DHN1, Dehydrin DHN1, Oryza sativa [Q6ESR4]

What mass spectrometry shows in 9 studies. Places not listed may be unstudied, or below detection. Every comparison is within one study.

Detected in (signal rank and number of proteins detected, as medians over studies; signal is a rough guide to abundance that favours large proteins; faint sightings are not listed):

  leaf  #1100 of 6200 (5 studies, 490 to 2400)
  cultured cells  #620 of 1900 (1 study)
  leaf (Oryza sativa with Magnaporthe oryzae)  #1200 of 2300 (1 study)
  anther  #1200 of 2000 (1 study)
  seedling  #1900 of 4200 (1 study)
  shoot (Oryza sativa with Rhizoctonia solani)  #2500 of 4300 (1 study)
  seed  #3000 of 6000 (1 study)
  shoot  #2700 of 4300 (1 study)

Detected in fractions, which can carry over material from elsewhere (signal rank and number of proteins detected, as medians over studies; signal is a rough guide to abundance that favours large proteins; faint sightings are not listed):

  shoot, extracellular vesicles  #1000 of 3900 (1 study)

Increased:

  150 mM NaCl (12 h) vs untreated, in leaves of two-week-old hydroponically grown rice plants: 2.3x (n=3)

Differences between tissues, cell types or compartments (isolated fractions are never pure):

  seed vs leaf, in Oryza sativa: 4x lower (n=3)